Title: Protein content of urinary extracellular vesicles from people with chronic kidney disease and kidney transplant recipients (1 to 184 of 738)

Extracellular vesicles shed into urine come from cells lining the whole urinary tract, especially the kidney tubules, and are studied as a non-invasive window on kidney health. Here vesicles were isolated by successive centrifugation from the urine of patients with chronic kidney disease before and after kidney transplantation, then lysed and digested for proteomics. Samples from all patients are combined in this list.

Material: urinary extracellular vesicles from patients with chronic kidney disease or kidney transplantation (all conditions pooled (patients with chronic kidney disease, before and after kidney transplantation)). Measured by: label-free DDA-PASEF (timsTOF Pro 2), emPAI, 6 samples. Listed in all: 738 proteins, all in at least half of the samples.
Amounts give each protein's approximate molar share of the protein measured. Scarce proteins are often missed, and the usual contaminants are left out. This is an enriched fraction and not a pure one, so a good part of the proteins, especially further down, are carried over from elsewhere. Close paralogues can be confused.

• ALB (Albumin)	14000 ppm, usual location: secreted
• IGKC (Immunoglobulin kappa constant)	13000 ppm, usual location: secreted and cell membrane
• IGLC3 (Immunoglobulin lambda constant 3)	12000 ppm, usual location: secreted and cell membrane
• HBB (Hemoglobin subunit beta)	11000 ppm
• APOA1 (Apolipoprotein A-I)	11000 ppm, usual location: secreted
• S100A9 (Protein S100-A9)	10000 ppm, usual location: secreted and cytoplasm
• RBP4 (Retinol-binding protein 4)	9800 ppm, usual location: secreted
• UBB/UBA52/RPS27A/… (Polyubiquitin-B)	9700 ppm, usual location: cytoplasm and nucleus
• GNG12 (Guanine nucleotide-binding protein G(I)/G(S)/G(O) subunit gamma-12)	8200 ppm, usual location: cell membrane
• TTR (Transthyretin)	8000 ppm, usual location: secreted and cytoplasm
• RETN (Resistin)	7700 ppm, usual location: secreted
• SERPINA1 (Alpha-1-antitrypsin)	7400 ppm, usual location: secreted and endoplasmic reticulum
• SLURP1 (Secreted Ly-6/uPAR-related protein 1)	6900 ppm, usual location: secreted
• BASP1 (Brain acid soluble protein 1)	6900 ppm, usual location: cell membrane and cell projection
• DBI (Acyl-CoA-binding protein)	6900 ppm, usual location: endoplasmic reticulum and Golgi
• ACTB/ACTG1 (Actin, cytoplasmic 1)	6600 ppm, usual location: cytoplasm and cytoskeleton
• LYZ (Lysozyme C)	6600 ppm, usual location: secreted
• AMBP (Protein AMBP)	6600 ppm, usual location: secreted and endoplasmic reticulum
• FGB (Fibrinogen beta chain)	6500 ppm, usual location: secreted
• P0DOX7 (Immunoglobulin kappa light chain)	6400 ppm, usual location: secreted and cell membrane
• TF (Serotransferrin)	6400 ppm, usual location: secreted
• PFN1 (Profilin-1)	6200 ppm, usual location: cytoplasm and cytoskeleton
• APOA4 (Apolipoprotein A-IV)	6200 ppm, usual location: secreted
• C3 (Complement C3)	6100 ppm, usual location: secreted and cell surface
• ORM1 (Alpha-1-acid glycoprotein 1)	5800 ppm, usual location: secreted
• S100A8 (Protein S100-A8)	5600 ppm, usual location: secreted and cytoplasm
• RNASE1 (Ribonuclease pancreatic)	5500 ppm, usual location: secreted
• PTGDS (Prostaglandin-H2 D-isomerase)	5200 ppm, usual location: rough endoplasmic reticulum and nucleus
• FGG (Fibrinogen gamma chain)	5200 ppm, usual location: secreted
• TXN (Thioredoxin)	5200 ppm, usual location: nucleus and cytoplasm
• CSTB (Cystatin-B)	5100 ppm, usual location: cytoplasm and nucleus
• CST3 (Cystatin-C)	5100 ppm, usual location: secreted
• GC (Vitamin D-binding protein)	5100 ppm, usual location: secreted
• GAPDH (Glyceraldehyde-3-phosphate dehydrogenase)	5000 ppm, usual location: cytoplasm and cytosol
• REG1A (Lithostathine-1-alpha)	5000 ppm, usual location: secreted
• S100A14 (Protein S100-A14)	4900 ppm, usual location: cytoplasm
• AZGP1 (Zinc-alpha-2-glycoprotein)	4800 ppm, usual location: secreted
• EZR (Ezrin)	4800 ppm, usual location: apical cell membrane and cell projection
• PLG (Plasminogen)	4800 ppm, usual location: secreted
• H4C1 (Histone H4)	4800 ppm, usual location: nucleus and chromosome
• ANXA2 (Annexin A2)	4500 ppm, usual location: secreted and extracellular space
• LTF (Lactotransferrin)	4500 ppm, usual location: secreted and cytoplasmic granule
• PPIA (Peptidyl-prolyl cis-trans isomerase A)	4500 ppm, usual location: cytoplasm and secreted
• TPI1 (Triosephosphate isomerase)	4500 ppm, usual location: cytoplasm
• SDCBP (Syntenin-1)	4500 ppm, usual location: cell junction and focal adhesion
• TMSB4X (Thymosin beta-4)	4400 ppm, found in 5 of 6, usual location: cytoplasm and cytoskeleton
• ENO1 (Alpha-enolase)	4400 ppm, usual location: cytoplasm and cell membrane
• B2M (Beta-2-microglobulin)	4300 ppm, usual location: secreted and cell surface
• HP (Haptoglobin)	4300 ppm, usual location: secreted
• CST6 (Cystatin-M)	4300 ppm, usual location: secreted
• CFD (Complement factor D)	4300 ppm, usual location: secreted
• PEBP1 (Phosphatidylethanolamine-binding protein 1)	4300 ppm, usual location: cytoplasm
• UMOD (Uromodulin)	4200 ppm, usual location: apical cell membrane and basolateral cell membrane
• CALM1/CALM3/CALM2 (Calmodulin-1)	4100 ppm, usual location: cytoplasm and cytoskeleton
• ORM2 (Alpha-1-acid glycoprotein 2)	4000 ppm, usual location: secreted
• HPX (Hemopexin)	4000 ppm, usual location: secreted
• IGHG2 (Immunoglobulin heavy constant gamma 2)	3900 ppm, usual location: secreted and cell membrane
• IGHG4 (Immunoglobulin heavy constant gamma 4)	3800 ppm, usual location: secreted and cell membrane
• FABP5 (Fatty acid-binding protein 5)	3700 ppm, usual location: cytoplasm and nucleus
• IGHG1 (Immunoglobulin heavy constant gamma 1)	3700 ppm, found in 4 of 6, usual location: secreted and cell membrane
• ARG1 (Arginase-1)	3700 ppm, usual location: cytoplasm and cytoplasmic granule
• P0DOX8 (Immunoglobulin lambda-1 light chain)	3600 ppm, usual location: secreted and cell membrane
• HSPB1 (Heat shock protein beta-1)	3600 ppm, usual location: cytoplasm and nucleus
• F2 (Prothrombin)	3600 ppm, usual location: secreted and extracellular space
• IGHG3 (Immunoglobulin heavy constant gamma 3)	3500 ppm, usual location: secreted and cell membrane
• CA1 (Carbonic anhydrase 1)	3500 ppm, found in 4 of 6, usual location: cytoplasm
• MSN (Moesin)	3500 ppm, usual location: cell membrane and cytoplasm
• SH3BGRL (Adapter SH3BGRL)	3400 ppm, found in 5 of 6, usual location: cytoplasm and cytosol
• S100A11 (Protein S100-A11)	3300 ppm, usual location: cytoplasm and nucleus
• APOE (Apolipoprotein E)	3300 ppm, usual location: secreted and extracellular space
• LMAN2 (Vesicular integral-membrane protein VIP36)	3200 ppm, usual location: endoplasmic reticulum and Golgi
• SPP1 (Osteopontin)	3200 ppm, usual location: secreted
• FGA (Fibrinogen alpha chain)	3200 ppm, usual location: secreted
• SERPINC1 (Antithrombin-III)	3100 ppm, usual location: secreted and extracellular space
• WFDC2 (WAP four-disulfide core domain protein 2)	3100 ppm, usual location: secreted
• GNB2 (Guanine nucleotide-binding protein G(I)/G(S)/G(T) subunit beta-2)	3100 ppm, usual location: cytoplasm and perinuclear region
• IGHA1 (Immunoglobulin heavy constant alpha 1)	3100 ppm, usual location: secreted and cell membrane
• LCN2 (Neutrophil gelatinase-associated lipocalin)	3000 ppm, usual location: secreted and cytoplasmic granule lumen
• IGLC7 (Immunoglobulin lambda constant 7)	3000 ppm, found in 4 of 6, usual location: secreted and cell membrane
• EHD4 (EH domain-containing protein 4)	3000 ppm, usual location: early endosome membrane and recycling endosome membrane
• VDAC1 (Non-selective voltage-gated ion channel VDAC1)	3000 ppm, found in 5 of 6, usual location: mitochondrion and cell membrane
• CLIC1 (Chloride intracellular channel protein 1)	3000 ppm, usual location: nucleus and cytoplasm
• LGALS7 (Galectin-7)	3000 ppm, usual location: cytoplasm and nucleus
• GGCT (Gamma-glutamylcyclotransferase)	3000 ppm
• PRDX1 (Peroxiredoxin-1)	2900 ppm, usual location: cytoplasm and melanosome
• CD59 (CD59 glycoprotein)	2900 ppm, usual location: cell membrane and secreted
• PGLYRP1 (Peptidoglycan recognition protein 1)	2800 ppm, found in 5 of 6, usual location: secreted and cytoplasmic granule
• DEFB1 (Beta-defensin 1)	2800 ppm, found in 5 of 6, usual location: secreted and membrane
• IGFBP7 (Insulin-like growth factor-binding protein 7)	2800 ppm, usual location: secreted
• YWHAE (14-3-3 protein epsilon)	2800 ppm, usual location: nucleus and cytoplasm
• YWHAB (14-3-3 protein beta/alpha)	2800 ppm, usual location: cytoplasm and melanosome
• SERPINA3 (Alpha-1-antichymotrypsin)	2800 ppm, usual location: secreted
• APOD (Apolipoprotein D)	2700 ppm, usual location: secreted
• CFL1 (Cofilin-1)	2700 ppm, usual location: nucleus and cytoplasm
• GNB1 (Guanine nucleotide-binding protein G(I)/G(S)/G(T) subunit beta-1)	2700 ppm
• IGKV3-20 (Immunoglobulin kappa variable 3-20)	2700 ppm, usual location: secreted and cell membrane
• YWHAZ (14-3-3 protein zeta/delta)	2600 ppm, usual location: cytoplasm and melanosome
• PKM (Pyruvate kinase PKM)	2600 ppm, usual location: cytoplasm and nucleus
• APOH (Beta-2-glycoprotein 1)	2600 ppm, usual location: secreted
• HSPA8 (Heat shock cognate 71 kDa protein)	2600 ppm, usual location: cytoplasm and melanosome
• HBA1 (Hemoglobin subunit alpha)	2600 ppm
• IGKV4-1 (Immunoglobulin kappa variable 4-1)	2600 ppm, usual location: secreted and cell membrane
• PDCD6IP (Programmed cell death 6-interacting protein)	2600 ppm, usual location: cytoplasm and cytosol
• RAB5C (Ras-related protein Rab-5C)	2500 ppm, usual location: cell membrane and early endosome membrane
• ARF3/ARF1 (ADP-ribosylation factor 3)	2500 ppm, usual location: Golgi and cytoplasm
• IGHV3-30/IGHV3-30-5 (Immunoglobulin heavy variable 3-30)	2500 ppm, found in 4 of 6, usual location: secreted and cell membrane
• CTSD (Cathepsin D)	2500 ppm, usual location: lysosome and melanosome
• GSTP1 (Glutathione S-transferase P)	2500 ppm, usual location: cytoplasm and mitochondrion
• SLPI (Antileukoproteinase)	2500 ppm, usual location: secreted
• KNG1 (Kininogen-1)	2500 ppm, usual location: secreted and extracellular space
• MT2A/MT1X/MT1G (Metallothionein-2)	2400 ppm
• ACTC1/ACTA1 (Actin, alpha cardiac muscle 1)	2400 ppm, usual location: cytoplasm and cytoskeleton
• KRT19 (Keratin, type I cytoskeletal 19)	2400 ppm
• JUP (Junction plakoglobin)	2400 ppm, usual location: cell junction and adherens junction
• C8G (Complement component C8 gamma chain)	2300 ppm, found in 4 of 6, usual location: secreted and target cell membrane
• ANXA1 (Annexin A1)	2300 ppm, usual location: nucleus and cytoplasm
• SERPINA5 (Plasma serine protease inhibitor)	2300 ppm, usual location: secreted and extracellular space
• AHSG (Alpha-2-HS-glycoprotein)	2300 ppm, usual location: secreted
• RDX (Radixin)	2300 ppm, usual location: cell membrane and cytoplasm
• PIGR (Polymeric immunoglobulin receptor)	2300 ppm, usual location: cell membrane and secreted
• NPC2 (NPC intracellular cholesterol transporter 2)	2300 ppm, usual location: secreted and endoplasmic reticulum
• RAC1 (Ras-related C3 botulinum toxin substrate 1)	2200 ppm, usual location: cell membrane and melanosome
• ANXA4 (Annexin A4)	2200 ppm, usual location: zymogen granule membrane
• ABHD14B (Putative protein-lysine deacylase ABHD14B)	2200 ppm, found in 5 of 6, usual location: cytoplasm and nucleus
• FABP1 (Fatty acid-binding protein, liver)	2200 ppm, usual location: cytoplasm
• LGALS3BP (Galectin-3-binding protein)	2200 ppm, usual location: secreted and extracellular space
• SH3BGRL3 (SH3 domain-binding glutamic acid-rich-like protein 3)	2200 ppm, usual location: cytoplasm and cytosol
• OLFM4 (Olfactomedin-4)	2200 ppm, usual location: secreted and extracellular space
• CLU (Clusterin)	2200 ppm, usual location: secreted and cytoplasm
• IGKV1-39/IGKV1D-39 (Immunoglobulin kappa variable 1-39)	2200 ppm, found in 5 of 6, usual location: secreted and cell membrane
• CDC42 (Cell division control protein 42 homolog)	2200 ppm, usual location: cell membrane and cytoplasm
• FABP4 (Fatty acid-binding protein, adipocyte)	2200 ppm, found in 4 of 6, usual location: cytoplasm and nucleus
• VPS28 (Vacuolar protein sorting-associated protein 28 homolog)	2200 ppm, usual location: cell membrane and late endosome membrane
• SFN (14-3-3 protein sigma)	2100 ppm, usual location: cytoplasm and nucleus
• GNAI2 (Guanine nucleotide-binding protein G(i) subunit alpha-2)	2100 ppm, usual location: cytoplasm and cytoskeleton
• EPS8 (Epidermal growth factor receptor kinase substrate 8)	2100 ppm, usual location: cytoplasm and cell cortex
• AMY2A (Pancreatic alpha-amylase)	2100 ppm, usual location: secreted and extracellular space
• AMY1B/AMY1A/AMY1C (Alpha-amylase 1B)	2100 ppm, found in 5 of 6, usual location: secreted
• IGKV1-8/IGKV1-9 (Immunoglobulin kappa variable 1-8)	2100 ppm, found in 5 of 6, usual location: secreted and cell membrane
• PRH1 (Salivary acidic proline-rich phosphoprotein 1/2)	2100 ppm, usual location: secreted
• A1BG (Alpha-1B-glycoprotein)	2100 ppm, usual location: secreted
• CHMP5 (Charged multivesicular body protein 5)	2100 ppm, usual location: cytoplasm and cytosol
• S100A16 (Protein S100-A16)	2000 ppm, usual location: nucleus and nucleolus
• APOC3 (Apolipoprotein C-III)	2000 ppm, usual location: secreted
• A2M (Alpha-2-macroglobulin)	2000 ppm, usual location: secreted
• GSN (Gelsolin)	2000 ppm, usual location: cytoplasm and cytoskeleton
• ANPEP (Aminopeptidase N)	2000 ppm, usual location: cell membrane
• ALDOA (Fructose-bisphosphate aldolase A)	2000 ppm, usual location: cytoplasm and myofibril
• IGKV1-5 (Immunoglobulin kappa variable 1-5)	2000 ppm, usual location: secreted and cell membrane
• SOD1 (Superoxide dismutase [Cu-Zn])	2000 ppm, usual location: cytoplasm and nucleus
• PSCA (Prostate stem cell antigen)	2000 ppm, usual location: cell membrane
• STOM (Stomatin)	2000 ppm, usual location: cell membrane and cytoplasm
• APOC1 (Apolipoprotein C-I)	2000 ppm, found in 5 of 6, usual location: secreted
• VPS4B (Vacuolar protein sorting-associated protein 4B)	2000 ppm, usual location: late endosome membrane
• CFH (Complement factor H)	2000 ppm, usual location: secreted
• LRG1 (Leucine-rich alpha-2-glycoprotein)	2000 ppm, usual location: secreted
• IDH1 (Isocitrate dehydrogenase [NADP] cytoplasmic)	2000 ppm, usual location: cytoplasm and cytosol
• PGK1 (Phosphoglycerate kinase 1)	1900 ppm, usual location: cytoplasm and cytosol
• CP (Ceruloplasmin)	1900 ppm, usual location: secreted
• CFB (Complement factor B)	1900 ppm, usual location: secreted and cell surface
• MME (Neprilysin)	1900 ppm, usual location: cell membrane
• UPK2 (Uroplakin-2)	1900 ppm, usual location: cell membrane
• C4B (Complement C4-B)	1900 ppm, usual location: secreted and synapse
• IGHM (Immunoglobulin heavy constant mu)	1800 ppm, usual location: secreted and cell membrane
• RHOA (Transforming protein RhoA)	1800 ppm, usual location: cell membrane and cytoplasm
• TFF3 (Trefoil factor 3)	1800 ppm, usual location: secreted and extracellular space
• ARF6 (ADP-ribosylation factor 6)	1800 ppm, found in 5 of 6, usual location: cytoplasm and cytosol
• DDAH2 (Putative hydrolase DDAH2)	1800 ppm, usual location: cytoplasm and mitochondrion
• LEAP2 (Liver-expressed antimicrobial peptide 2)	1800 ppm, usual location: secreted
• CALB1 (Calbindin)	1800 ppm
• CAT (Catalase)	1800 ppm, usual location: peroxisome
• VTN (Vitronectin)	1800 ppm, usual location: secreted and extracellular space
• RAB35 (Ras-related protein Rab-35)	1700 ppm, found in 5 of 6, usual location: cell membrane and membrane
• GNAI3 (Guanine nucleotide-binding protein G(i) subunit alpha-3)	1700 ppm, found in 5 of 6, usual location: cytoplasm and cell membrane
• CHMP2A (Charged multivesicular body protein 2a)	1700 ppm, found in 5 of 6, usual location: late endosome membrane and nucleus
• CFHR1 (Complement factor H-related protein 1)	1700 ppm, found in 5 of 6, usual location: secreted
• SPINK1 (Serine protease inhibitor Kazal-type 1)	1700 ppm, found in 4 of 6, usual location: secreted
• IST1 (IST1 homolog)	1700 ppm, usual location: cytoplasmic vesicle and cytoplasm
• SERPINF1 (Pigment epithelium-derived factor)	1700 ppm, usual location: secreted and melanosome
• NHERF1 (Na(+)/H(+) exchange regulatory cofactor NHE-RF1)	1700 ppm, found in 5 of 6, usual location: cytoplasm and apical cell membrane
• PNP (Purine nucleoside phosphorylase)	1700 ppm, found in 5 of 6, usual location: cytoplasm
• EFEMP1 (EGF-containing fibulin-like extracellular matrix protein 1)	1700 ppm, usual location: secreted and extracellular space
• RAB7A (Ras-related protein Rab-7a)	1700 ppm, found in 5 of 6, usual location: cytoplasmic vesicle and phagosome membrane
• HSPA1A/HSPA1B (Heat shock 70 kDa protein 1A)	1700 ppm, usual location: cytoplasm and nucleus

Plasma proteins such as albumin, immunoglobulin light chains, apolipoprotein A-I, retinol-binding protein 4 and transthyretin rank highest. This is typical of urine from damaged kidneys, where filtered plasma proteins co-sediment with the vesicles, and hemoglobin points to some blood in the urine. Vesicle-associated proteins, including syntenin-1, ezrin, multivesicular body subunit 12A and EHD1, are also detected.